TG 18:1_34:2

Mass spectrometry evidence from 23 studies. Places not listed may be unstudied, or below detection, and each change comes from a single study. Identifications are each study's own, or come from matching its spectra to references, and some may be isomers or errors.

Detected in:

- blood plasma (Homo sapiens): 4 studies
- iPSC-derived microglia (Homo sapiens): 2 studies
- liver (Mus musculus): 2 studies
- blood serum (Bos taurus): 1 study
- melanoma xenograft tumor (Homo sapiens with Mus musculus): 1 study
- blood serum (Homo sapiens): 1 study
- umbilical cord blood plasma (Homo sapiens): 1 study
- MCF-7 cells (Homo sapiens): 1 study
- T-47D cells (Homo sapiens): 1 study
- feces (Homo sapiens): 1 study
- A549 cells (Homo sapiens): 1 study
- T3M4 cells (Homo sapiens): 1 study
- HEK293 cells (Homo sapiens): 1 study
- microglia (Homo sapiens): 1 study
- bone marrow-derived macrophages (Mus musculus): 1 study
- liver tumor (Mus musculus): 1 study
- blood plasma (Mus musculus): 1 study
- brain (Mus musculus): 1 study
- microglia (Mus musculus): 1 study
- cortex (Mus musculus): 1 study
- liver (Rattus norvegicus): 1 study

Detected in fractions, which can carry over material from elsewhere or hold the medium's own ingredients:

- SH-SY5Y cells, endolysosomes (Homo sapiens): 1 study

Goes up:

- long-chain triglyceride ketogenic diet vs control diet, in plasma of mice bearing WM47 human melanoma xenografts: 1.6-fold (n=7)
- acetylated LDL preload vs untreated, in bone marrow-derived macrophages from male C57BL/6J mice: 29-fold (n=4)
- TLR2 ligand (48 h) vs untreated, in bone marrow-derived macrophages from male C57BL/6J mice: 3.3-fold (n=4)
- TLR3 ligand (48 h) vs untreated, in bone marrow-derived macrophages from male C57BL/6J mice: 17-fold (n=4)
- TLR4 ligand (48 h) vs untreated, in bone marrow-derived macrophages from male C57BL/6J mice: 54-fold (n=4); this study has 7 more such comparisons
- TLR2 ligand (48 h) vs untreated, in bone marrow-derived macrophages differentiated in culture from C57BL/6J mice: 3.7-fold (n=4)
- TLR3 ligand (48 h) vs untreated, in bone marrow-derived macrophages differentiated in culture from C57BL/6J mice: 9.6-fold (n=4)
- TLR4 ligand (48 h) vs untreated, in bone marrow-derived macrophages differentiated in culture from C57BL/6J mice: 8-fold (n=4)
- TLR7 ligand (48 h) vs untreated, in bone marrow-derived macrophages differentiated in culture from C57BL/6J mice: 7.2-fold (n=4)
- TLR9 ligand (48 h) vs untreated, in bone marrow-derived macrophages differentiated in culture from C57BL/6J mice: 3.9-fold (n=4)
- TLR2 ligand (48 h) vs untreated, wild type, in bone marrow-derived macrophages from C57BL/6J mice: 4.7-fold (n=4)
- TLR3 ligand (48 h) vs untreated, wild type, in bone marrow-derived macrophages from C57BL/6J mice: 5.6-fold (n=3)
- TLR4 ligand (48 h) vs untreated, wild type, in bone marrow-derived macrophages from C57BL/6J mice: 9.9-fold (n=4)
- TLR2 ligand (48 h) vs untreated, TRIF knockout, in bone marrow-derived macrophages from C57BL/6J mice: 4.3-fold (n=4); this study has 2 more such comparisons
- TLR2 ligand (48 h) vs untreated, in bone marrow-derived macrophages from C57BL/6J mice: 3.9-fold (n=4)
- TLR3 ligand (48 h) vs untreated, in bone marrow-derived macrophages from C57BL/6J mice: 16-fold (n=4)
- TLR4 ligand (48 h) vs untreated, in bone marrow-derived macrophages from C57BL/6J mice: 11-fold (n=4)
- TLR7 ligand (48 h) vs untreated, in bone marrow-derived macrophages from C57BL/6J mice: 14-fold (n=4)
- TLR9 ligand (48 h) vs untreated, in bone marrow-derived macrophages from C57BL/6J mice: 6.1-fold (n=4)
- interferon-gamma vs untreated, in bone marrow-derived macrophages from C57BL/6J mice, wild-type: 2.2-fold (n=4)
- TLR3 ligand vs untreated, in bone marrow-derived macrophages from C57BL/6J mice, wild-type: 4.1-fold (n=4)
- TLR4 ligand vs untreated, in bone marrow-derived macrophages from C57BL/6J mice, wild-type: 3.5-fold (n=4)
- TLR4 ligand plus interferon-gamma vs untreated, in bone marrow-derived macrophages from C57BL/6J mice, wild-type: 10-fold (n=4); this study has 3 more such comparisons
- high fat diet vs control diet, both PBS injected, in liver of adult male C57BL/6N mice: 6.3-fold (n=4)

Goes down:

- giredestrant (14 days) vs DMSO, in human MCF-7 breast cancer cells: 1.8-fold (n=4)
- giredestrant (1 nM, 7 days) vs DMSO, in human T-47D breast cancer cells: 1.7-fold (n=4)
- giredestrant plus palbociclib (7 days) vs DMSO, in human T-47D breast cancer cells: 3-fold (n=4)